== Eurl – Protein EURL homolog, Mus musculus ==

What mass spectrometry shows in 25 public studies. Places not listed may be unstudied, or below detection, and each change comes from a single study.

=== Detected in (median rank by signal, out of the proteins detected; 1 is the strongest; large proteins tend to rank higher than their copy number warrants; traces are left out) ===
  testis	#3400 of 8400 (1 study)
  Th2 cells	#3600 of 7200 (2 studies, 3200 to 3900)
  Th17 cells	#3400 of 6000 (1 study)
  T cells	#3900 of 7400 (1 study)
  natural killer cells	#3200 of 4600 (1 study)
  CD8+ T cells	#4000 of 7400 (4 studies, 3600 to 5300)
  cytotoxic T cells	#4000 of 6800 (3 studies, 3900 to 4500)
  B cells	#4600 of 7500 (1 study)
  retina	#4700 of 7500 (2 studies, 4500 to 4900)
  round spermatids	#4800 of 7000 (1 study)
  lung fibroblasts	#4900 of 7100 (1 study)

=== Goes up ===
  primary CD4+ T cells from mice transduced with an empty vector | CD3/CD28 activation for 48 h vs non-stimulated, empty vector | 1.6x (n=4)
  CD8+ T cells from wild-type mice | CD3/CD28 stimulation for 48 h vs not stimulated, Foxk1 knockout | 2.6x (n=4)
  in vitro activated cytotoxic T lymphocytes from mouse, maintained in IL-2 | Usp30 knockout vs wild type, both restimulated with anti-CD3 for 4.5 h | 1.6x (n=4)
  in vitro activated cytotoxic T lymphocytes from mouse, maintained in IL-2 | Usp30 knockout vs wild type, both restimulated with anti-CD3 for 4.5 h plus cycloheximide | 2x (n=4)
  immortalized adult-derived mouse microglial (IMG) cells | LPS (24 h) vs untreated, in wild type cells | 1.6x (n=3)
  cultured mouse keratinocytes co-cultured with dermal fibroblasts | Foxn1 overexpression vs GFP control, both in normoxia | 8.9x
  mouse oocytes and preimplantation embryos | late 2-cell embryo vs late 1-cell embryo | quantified only in late 2-cell (n=3)
  sorted male germ cells from mouse testis | early diplotene vs late pachytene spermatocytes | 4.1x (n=3)

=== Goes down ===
  primary B cells from mouse lymph nodes, activated in culture | rapamycin vs no rapamycin, both with anti-IgM + anti-CD40 + IL-4 | quantified only in IgM+CD40+IL-4 (n=3)
  mouse Ba/F3 cells expressing FLT3-ITD with the insertion in the tyrosine kinase domain | quizartinib (24 h) vs untreated | 1.6x (n=4)
  in vitro activated cytotoxic T lymphocytes from mouse, maintained in IL-2 | cycloheximide vs none, during 4.5 h anti-CD3 restimulation, wild type | 2.5x (n=4)
  in vitro activated cytotoxic T lymphocytes from mouse, maintained in IL-2 | cycloheximide vs none, during 4.5 h anti-CD3 restimulation, Usp30 knockout | 1.9x (n=4)
  sorted male germ cells from mouse testis | zygotene vs leptotene spermatocytes | quantified only in Leptotene (n=3)